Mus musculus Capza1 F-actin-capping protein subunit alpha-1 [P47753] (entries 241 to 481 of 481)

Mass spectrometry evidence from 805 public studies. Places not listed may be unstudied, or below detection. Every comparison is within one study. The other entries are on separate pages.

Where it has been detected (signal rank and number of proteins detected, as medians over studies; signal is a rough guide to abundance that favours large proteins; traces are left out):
  cortical neurons (Mus musculus with West Nile virus)	no. 1200 of 4800 (1 study)
  MPC3 cells	no. 870 of 2500 (1 study)
  lens fiber cells	no. 830 of 2300 (1 study)
  subcutaneous white adipose tissue	no. 1300 of 5900 (2 studies, 750 to 1900)
  mixed forebrain culture	no. 1000 of 3300 (1 study)
  proximal colon	no. 1300 of 5900 (1 study)
  colon secretory progenitor cells	no. 590 of 1100 (1 study)
  sciatic nerve	no. 1100 of 3900 (2 studies, 900 to 1300)
  AML12 cells	no. 1100 of 3900 (2 studies, 780 to 1400)
  dentate gyrus	no. 1200 of 4700 (1 study)
  hypothalamus	no. 1100 of 3900 (7 studies, 430 to 2300)
  trachea	no. 640 of 1300 (1 study)
  diaphragm	no. 1400 of 6100 (1 study)
  KPK cells	no. 1100 of 3700 (1 study)
  embryo head	no. 1600 of 7400 (1 study)
  colon crypt stem cells	no. 740 of 1600 (1 study)
  colon absorptive progenitor cells	no. 750 of 1600 (1 study)
  ascites	no. 700 of 1500 (2 studies, 690 to 720)
  cortico-hippocampal neurons	no. 1100 of 3800 (1 study)
  intestinal crypts	no. 1200 of 3800 (2 studies, 600 to 1700)
  KP-1 cells	no. 1100 of 3600 (1 study)
  germinal vesicle oocytes	no. 1200 of 3800 (2 studies, 630 to 1700)
  cerebellum	no. 1300 of 4500 (10 studies, middle half 1000 to 1800)
  MIN6 cells	no. 1400 of 5600 (2 studies, 1400 to 1500)
  frontal cortex	no. 1400 of 5400 (2 studies, 1300 to 1500)
  cardiac endothelial cells	no. 890 of 2100 (1 study)
  kidney	no. 1400 of 5100 (25 studies, middle half 960 to 1800)
  saliva	no. 1000 of 2700 (1 study)
  retina	no. 1100 of 3000 (14 studies, middle half 940 to 1300)
  full-grown oocytes	no. 1100 of 3200 (2 studies, 480 to 1700)
  prostate	no. 1100 of 3100 (2 studies)
  sublingual gland	no. 1200 of 3900 (1 study)
  circle of Willis	no. 1200 of 4000 (1 study)
  liver	no. 1400 of 4800 (83 studies, middle half 1100 to 1800)
  gastruloids	no. 1400 of 5000 (1 study)
  primary neurons	no. 1900 of 9200 (1 study)
  tibialis anterior muscle	no. 990 of 2500 (2 studies, 970 to 1000)
  cone photoreceptors	no. 670 of 1100 (1 study)
  alveolar type 2 cells	no. 1200 of 3700 (1 study)
  brown adipose tissue	no. 1100 of 3000 (8 studies, middle half 950 to 1200)
  reticulocytes	no. 900 of 2000 (1 study)
  lung adenocarcinoma cells	no. 1500 of 5500 (1 study)
  gastric epithelial cells	no. 1400 of 4400 (1 study)
  hepatocytes	no. 1700 of 6600 (3 studies, 630 to 3800)
  MH22a cells	no. 1700 of 6300 (1 study)
  striatum	no. 1600 of 5700 (7 studies, 960 to 4100)
  rod photoreceptors	no. 680 of 1100 (1 study)
  reprogrammed hepatocytes	no. 1300 of 3800 (1 study)
  gastrocnemius muscle	no. 1300 of 3400 (4 studies, 970 to 1600)
  Purkinje cells	no. 1100 of 2600 (1 study)
  heart	no. 1400 of 4100 (27 studies, middle half 1100 to 1800)
  skeletal muscle fibers	no. 890 of 1700 (2 studies, 790 to 980)
  EpH4 cells	no. 930 of 1800 (1 study)
  brain	no. 1500 of 4400 (39 studies, middle half 1300 to 2000)
  pancreatic cancer organoids	no. 1600 of 5100 (1 study)
  lacrimal gland	no. 850 of 1500 (1 study)
  kidney cortex	no. 930 of 1700 (2 studies, 860 to 990)
  NSC-34 cells	no. 1800 of 6300 (1 study)
  heart left ventricle	no. 1300 of 3500 (4 studies, 790 to 2800)
  spinal cord neural stem cells	no. 1700 of 5400 (1 study)
  N9 microglia	no. 1800 of 6300 (1 study)
  tendon	no. 1300 of 3000 (2 studies, 1000 to 1500)
  heart infarct border zone	no. 1300 of 2900 (1 study)
  kidney (Mus musculus with Mouse kidney parvovirus)	no. 1100 of 2100 (1 study)
  thalamus	no. 2300 of 8800 (1 study)
  B16-F10 cells	no. 2100 of 7400 (1 study)
  right atrium	no. 1800 of 5500 (1 study)
  right ventricle	no. 1800 of 5000 (2 studies, 1200 to 2400)
  submandibular gland	no. 1600 of 3900 (1 study)
  hippocampus	no. 1700 of 4400 (37 studies, middle half 1300 to 1900)
  cerebral cortex	no. 1800 of 4800 (14 studies, middle half 1400 to 2100)
  cortex	no. 1700 of 4200 (3 studies, 1600 to 1700)
  LLC cells	no. 1900 of 5500 (1 study)
  spermatocytes	no. 2200 of 7000 (1 study)
  skeletal muscle	no. 1600 of 3600 (11 studies, middle half 1100 to 1900)
  Y1 cells	no. 1600 of 3400 (1 study)
  cerebrospinal fluid	no. 1400 of 2800 (1 study)
  left atrium	no. 2000 of 5500 (1 study)
  forebrain excitatory neurons	no. 1900 of 4700 (1 study)
  spermatogonia	no. 2100 of 5900 (2 studies, 1600 to 2700)
  muscle satellite cells	no. 1400 of 2700 (1 study)
  mammary xenograft tumor (Homo sapiens with Mus musculus)	no. 2500 of 8100 (1 study)
  B16 cells	no. 2200 of 5600 (1 study)
  colon (Mus musculus with Citrobacter rodentium)	no. 2000 of 4700 (1 study)
  muscle-tendon junction	no. 1700 of 3400 (1 study)
  pancreatic ductal adenocarcinoma xenograft (Homo sapiens with Mus musculus)	no. 1600 of 2800 (1 study)
  ventral tegmental area	no. 1700 of 3200 (1 study)
  quadriceps muscle	no. 1700 of 3100 (3 studies, 930 to 2000)
  dentate gyrus granule cell layer	no. 2000 of 3700 (1 study)
  cultured hippocampal neurons	no. 2100 of 4400 (1 study)
  corpus callosum	no. 2400 of 5100 (2 studies)
  kidney tubules	no. 2900 of 6100 (2 studies, 2400 to 3400)
  mini-oocytes	no. 3200 of 6000 (1 study)
  hippocampal CA pyramidal cell layer	no. 2600 of 3800 (1 study)
  prefrontal cortex	no. 3200 of 5600 (4 studies, 2200 to 3400)
  spinal cord stem cell cultures	no. 3100 of 4900 (1 study)

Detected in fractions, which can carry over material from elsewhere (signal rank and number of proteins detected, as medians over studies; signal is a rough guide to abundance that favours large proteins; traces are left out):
  bone marrow, cytoplasm	no. 200 of 7300 (1 study)
  lung, nuclear extract	no. 220 of 7400 (1 study)
  bone marrow neutrophils, neutrophil extracellular traps	no. 200 of 4600 (1 study)
  gonadal white adipocytes, culture medium	no. 260 of 6900 (1 study)
  bone marrow neutrophils, neutrophil extracellular traps (Mus musculus with SFTS virus)	no. 210 of 4200 (1 study)
  brain microvessels, microvascular fragments	no. 380 of 9100 (1 study)
  T-cell blasts, T-cell immunological synaptosomes	no. 230 of 3300 (1 study)
  embryonic fibroblasts, cytoplasm	no. 210 of 2000 (1 study)
  fibroblasts, culture medium	no. 220 of 1900 (2 studies, 180 to 270)
  GT1-7 cells, mitochondria	no. 310 of 3400 (1 study)
  cytotoxic T cells, extracellular vesicles	no. 130 of 590 (1 study)
  iKras PDAC cells, OOPS organic phase	no. 280 of 2600 (1 study)
  C2C12 cells, extracellular vesicles	no. 130 of 540 (1 study)
  E0771 LM2 cells, plasma membrane	no. 350 of 3300 (1 study)
  cortical cultures, culture medium (Mus musculus with Human alphaherpesvirus 1)	no. 310 of 2600 (1 study)
  RAW264.7 cells, exosomes	no. 180 of 790 (1 study)
  splenic dendritic cells, plasma membrane	no. 240 of 1400 (1 study)
  T cells, extracellular vesicles	no. 160 of 620 (1 study)
  4T1 cells, extracellular vesicles	no. 220 of 1100 (1 study)
  J774 macrophages, light membranes	no. 380 of 3100 (1 study)
  kidney, nuclear extract	no. 590 of 7200 (1 study)
  brain endothelial cells, extracellular vesicles	no. 500 of 4900 (1 study)
  bone marrow, membranes	no. 690 of 8500 (1 study)
  stem cells, chromatin	no. 490 of 4300 (1 study)
  bone marrow-derived macrophages, culture medium	no. 260 of 1200 (1 study)
  liver, nuclear extract	no. 620 of 6500 (1 study)
  small intestinal epithelial cells, membranes	no. 620 of 6400 (1 study)
  Renca cells, extracellular vesicles	no. 220 of 840 (1 study)
  pancreas, soluble fraction	no. 490 of 4000 (1 study)
  MH-S cells, extracellular vesicles	no. 510 of 4300 (1 study)
  cortical cultures, culture medium	no. 420 of 2500 (1 study)
  GT1-7 cells, light organelle pellet	no. 500 of 3500 (1 study)
  embryonic fibroblasts, membranes	no. 530 of 3700 (1 study)
  intestinal organoids, mitochondria	no. 450 of 2700 (1 study)
  C2C12 cells, cytoplasm	no. 730 of 6900 (1 study)
  cancer-associated fibroblasts, culture medium	no. 520 of 3400 (1 study)
  embryonic fibroblasts, culture medium	no. 440 of 2300 (2 studies, 270 to 620)
  T-cell blasts, exosomes	no. 530 of 3100 (1 study)
  dermal microvascular endothelial cells, extracellular vesicles	no. 560 of 3300 (1 study)
  skeletal muscle, insoluble fraction	no. 410 of 1800 (1 study)
  brain, extracellular vesicles	no. 630 of 3700 (1 study)
  cortical neurons, membranes	no. 460 of 1900 (1 study)
  C2C12 cells, nucleus	no. 810 of 5800 (1 study)
  induced regulatory T cells, cell surface	no. 520 of 2400 (1 study)
  mesothelial cells, membranes	no. 830 of 6000 (1 study)
  hepatic stellate cells, cytosol	no. 600 of 3100 (1 study)
  splenic dendritic cells, intracellular compartment	no. 420 of 1500 (1 study)
  embryonic fibroblasts, chromatin gradient fraction 4	no. 480 of 1900 (1 study)
  mesothelial cells, cytosol	no. 770 of 4200 (1 study)
  cortical neuron neurites, neurites	no. 800 of 4500 (1 study)
  striatum, synaptosomes	no. 1100 of 7800 (1 study)
  pancreatic cancer cells, culture medium	no. 640 of 2800 (1 study)
  frontal cortex, synaptosomes	no. 680 of 3000 (1 study)
  embryonic stem cells, mitotic chromosomes	no. 700 of 3100 (1 study)
  9091 pancreatic cancer cells, culture medium	no. 680 of 2700 (1 study)
  astrocytes, culture medium	no. 810 of 3400 (1 study)
  embryonic stem cells, cytosol	no. 800 of 3300 (1 study)
  embryonic stem cells, nucleus	no. 970 of 4200 (3 studies, 860 to 1300)
  8661 pancreatic cancer cells, culture medium	no. 770 of 2600 (1 study)
  liver, cytoplasm	no. 1200 of 6600 (1 study)
  brown adipocytes, mitochondria	no. 870 of 3200 (1 study)
  hippocampus, cytosol	no. 1400 of 7800 (1 study)
  inferior colliculus, synaptosome-enriched P2 fraction	no. 1100 of 4700 (1 study)
  cortical neuron soma, soma	no. 1300 of 5800 (1 study)
  hepatic stellate cells, membranes	no. 1100 of 3900 (1 study)
  cerebral cortex, cytosol	no. 1800 of 8200 (1 study)
  hippocampus, synaptosomes	no. 1800 of 8100 (1 study)
  cerebral cortex, synaptosomes	no. 1800 of 8100 (1 study)

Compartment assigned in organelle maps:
  actin cytoskeleton	kidney, liver
  cytoplasm	liver

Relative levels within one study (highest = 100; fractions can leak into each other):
  right atrium 100, left atrium 84, right ventricle 44, left ventricle 38
  spleen 100, skeletal muscle 52, telencephalon 43, heart 40, down to liver 21
  spleen 100, thymus 81, lung 38, kidney 1
  cultured microglia 100, BV-2 cells 89, microglia 41
  bone marrow 100, lung 96, spleen 94, subcutaneous white adipose tissue 82, down to brain 43
  fractions of neural stem cells: cytosol 100, whole 55, nucleus 35
  fractions of 4T1 cells: motile vesicles 100, blebbisomes 58, 2800 g pellet 57, large extracellular vesicles 47, down to small extracellular vesicles 38

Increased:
  bronchoalveolar lavage fluid of mice | LPS (48 h) vs unchallenged, wild type mice | 3.4-fold
  bronchoalveolar lavage fluid of mice | LPS (48 h) vs unchallenged, mannose receptor knockout mice | 2.9-fold
  EpCAM+ colonic epithelial cells sorted from distal colon of C57BL/6 mice | wild-type C. rodentium-attached cells (6 dpi) vs uninfected | 1.4-fold (n=3)
  corpus callosum of mice | lysolecithin lesion at 7 dpi vs no injection | 2-fold (n=4)
  corpus callosum of mice | lysolecithin lesion at 14 dpi vs no injection | 1.8-fold (n=5)
  mouse E14Tg2a embryonic stem cells | serum/LIF steady state vs 2iL ground state | 1.7-fold (n=3)
  mouse E14Tg2a embryonic stem cells | 2iL to serum/LIF for 7 days vs 2iL | 1.5-fold (n=3)
  epididymal visceral white adipose tissue of mice | 4 weeks high-fat diet then 4 weeks chow vs 8 weeks regular chow | 1.6-fold (n=5)
  medium conditioned for 24 h by gonadal white adipose tissue adipocytes from high-fat-diet-fed mice | medium from Atg7 knockout adipocytes vs medium from wild type adipocytes, both on high-fat diet | 1.7-fold (n=4)
  heart tissue of mice | heterozygous Chchd10 mutant knock-in vs wild type | 1.5-fold (n=4)
  heart of mice fed regular chow or nicotinamide riboside chow | Taz knockout vs wild type, both on regular chow | 1.7-fold (n=6)
  neutrophils differentiated from mouse Hoxb8 cells for 4 days vs mouse Hoxb8 cell-derived progenitors, before differentiation | day 4 neutrophils vs day 0 progenitors, control cells | 1.7-fold (n=3)
  kidney of adult mice | unilateral ureteral obstruction vs sham operation | 2-fold (n=5)
  kidney of mice with hepatocyte-specific Uox deletion and control mice | liver-specific Uox knockout vs control | 1.5-fold (n=6)
  livers of adult female mice after 24 h fasting | hepatocyte Tsc1 knockout with RagA GTP vs wild type | 1.5-fold (n=4)
  cultured primary mouse mast cells | IgE, IL-4 and IL-33 vs untreated | 1.7-fold (n=4)
  mouse NIH-3T3 fibroblasts | valinomycin with oleic acid vs valinomycin alone | 2.1-fold (n=3)
  oocytes isolated from mouse ovaries | postnatal day 15 vs day 10 | 2.3-fold (n=6)
  phagosomes isolated from RAW264.7 mouse macrophages | IFN-γ activation vs resting | 2-fold (n=3)
  right ventricle of mice | Pkp2 conditional knockout vs control | 1.7-fold (n=5)
  skin of mice | skin incision vs sham | 1.6-fold (n=3)
  back skin of adult mice | imiquimod with vehicle gel vs vehicle gel only | 1.7-fold (n=6)
  sorted male germ cells from mouse testis | early pachytene vs zygotene spermatocytes | 1.9-fold (n=3)
  spleen of C57BL/6J mice | 4 weeks vs 1 week of age | 1.5-fold (n=10)
  superior mesenteric artery of 14-week-old mice | smooth muscle-specific LRP1 knockout vs wild type | 2.4-fold (n=4)
  tears of adult male mice | corneal abrasion (18 h) vs basal, in Pax6+/- mutant mice | 1.8-fold (n=5)

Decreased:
  primary B cells from mouse lymph nodes, activated in culture | LPS + IL-4 stimulation vs naive | 1.5-fold (n=3)
  CD19+ B cells sorted from lymph nodes of adult C57BL/6 mice | LPS and IL-4 (24 h) vs naive | 1.6-fold (n=3)
  B cells purified from lymph nodes of adult C57BL/6 mice | anti-CD40 + IL-4 (40 h) vs naive | 2.3-fold (n=3)
  B cells purified from lymph nodes of adult C57BL/6 mice | anti-IgM (40 h) vs naive | 1.8-fold (n=3)
  B cells purified from lymph nodes of adult C57BL/6 mice | anti-IgM + anti-CD40 (40 h) vs naive | 2.1-fold (n=3)
  B cells purified from lymph nodes of adult C57BL/6 mice | anti-IgM + anti-CD40 + IL-4 (40 h) vs naive | 2.3-fold (n=3)
  B cells purified from lymph nodes of adult C57BL/6 mice | anti-IgM + IL-4 (40 h) vs naive | 2.3-fold (n=3)
  brown adipose tissue of mice | 12 weeks high-fat diet vs chow diet, in wild type | 1.4-fold (n=4)
  CD8+ T cells from wild-type mice | CD3/CD28 stimulation for 48 h vs not stimulated, Foxk1 knockout | 1.8-fold (n=4)
  mouse embryonic fibroblasts and early iPSC colonies during reprogramming with Yamanaka factors | day 3 vs day 0 of reprogramming, CYLD-deficient | 1.5-fold (n=3)
  ribosome-associated proteins enriched by RAPIDASH from mouse E14 embryonic stem cells vs ribosome-containing sucrose cushion pellet from mouse E14 embryonic stem cells | RAPIDASH eluate vs sucrose cushion pellet | 1.5-fold (n=3)
  mitochondria isolated from liver of adult C3H/HeJ mice | DEN-induced tumor vs saline-treated liver | 2.5-fold (n=8)
  mouse MH22a hepatoma cells | tirapazamine-resistant subline (kept in 5 µM tirapazamine) vs parental line | 1.3-fold (n=3)
  oocyte-like cells (mini-oocytes) induced in culture from mouse embryonic stem cells vs fully grown oocytes collected from ovaries of mice | 4F mini-oocytes (day 21) vs in vivo fully grown oocytes | 2.9-fold (n=3)
  oocyte-like cells (mini-oocytes) induced in culture from mouse embryonic stem cells vs fully grown oocytes collected from ovaries of mice | 8F mini-oocytes (day 21) vs in vivo fully grown oocytes | 2.9-fold (n=3)
  naive CD4+ T cells purified from spleens of mice | 24 h activation with anti-CD3/CD28 vs resting, young mice | 1.6-fold (n=3)
  mouse NIH-3T3 fibroblasts | valinomycin vs vehicle | 2.1-fold (n=3)
  back skin of mice | old vs young | 1.4-fold (n=4)

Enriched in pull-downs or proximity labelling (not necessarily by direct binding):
  pull-downs with recombinant human FLNc domains from lysates of differentiated mouse C2 myotubes | FLNc d18-21 pull-down vs FLNc d1-3 pull-down | 8.5-fold (n=5)
  PIP-bead pull-downs from mouse CD4+ T cells | PI(3,4,5)P3 beads vs control beads | 5-fold (n=2)
  TurboID streptavidin pull-downs from mouse embryonic fibroblast cells | TurboID pull-down vs general negative control | 2.4-fold (n=5)
  streptavidin pull-downs from medial forebrain bundle of adult mice with APEX2 expressed in dopaminergic neurons | APEX2 labeling vs APEX2-negative control | quantified only in MFB APEX2 (n=4)
  nucleic acid affinity pull-downs from lysates of mouse RAW 264.7 macrophages | double-stranded ISD vs single-stranded ISD DNA | 6.5-fold (n=4)
  pull-downs with biotinylated peptides from sciatic nerve axoplasm of mice | R3 peptide pull-down vs A3 control peptide pull-down | quantified only in R3 peptide (n=3)
  streptavidin pull-downs of APEX2-biotinylated proteins from the striatum of adult mice with Anxa1-Cre-targeted dopamine axons | Anxa1-Cre APEX2 pull-down vs Cre-negative control, Lrrk2 G2019S vehicle | quantified only in G2019S vehicle (n=3)
  streptavidin pull-downs from ventral midbrain of adult mice with APEX2 expressed in dopaminergic neurons | APEX2 labeling vs APEX2-negative control | quantified only in VM APEX2 (n=4)

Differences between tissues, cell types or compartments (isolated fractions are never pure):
  extracellular vesicles from mouse 4T1 breast cancer cells | MoVes vs small EVs | 3-fold higher (n=3)
  extracellular vesicles from mouse 4T1 breast cancer cells | MoVes vs large EVs | 1.8-fold higher (n=3)
  Mus musculus | isolated brain endothelial cells vs full brain tissue | 1.6-fold higher (n=4)
  Mus musculus | GFP-positive interneurons vs GFP-negative cells, both from sham mice | 2.4-fold lower (n=6)
  Mus musculus nucleus | oligodendrocyte nuclei vs neuronal nuclei | 3.8-fold higher (n=4)
  Mus musculus | abscess vs cortex, 4 days post infection | 4.4-fold higher (n=3)
  Mus musculus | abscess vs cortex, 10 days post infection | 6.8-fold higher (n=2)
  heart tissue of mice | left atrium vs left ventricle | 2.2-fold higher (n=3)
  Mus musculus | lung vs kidney | 25-fold higher (n=3)
  Mus musculus nuclear extract | lung vs liver, ZT7 | 2-fold higher (n=3)
  Mus musculus nuclear extract | lung vs liver, ZT10 | 2.6-fold higher (n=3)
  mouse neural stem cells | nucleus vs cytosol | 2.7-fold lower (n=4)
  Mus musculus | pDC vs cDC1 | 1.6-fold lower (n=4)
  heart tissue of mice | right atrium vs right ventricle | 2-fold higher (n=3)
  Mus musculus T-cell blasts | TIS vs parental cell lysate | 1.9-fold higher (n=3)
  Mus musculus T-cell blasts | exosomes vs parental cell lysate | 3-fold higher (n=3)